# zgc:114181 (Uncharacterized protein LOC619255 precursor), Danio rerio

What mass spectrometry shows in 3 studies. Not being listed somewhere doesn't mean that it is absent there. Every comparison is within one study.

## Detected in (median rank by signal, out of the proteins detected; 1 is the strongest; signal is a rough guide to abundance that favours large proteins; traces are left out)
- eye — no. 240 of 2700 (1 study)
- embryo — no. 540 of 7700 (1 study)
- larval trunk — no. 2300 of 5700 (1 study)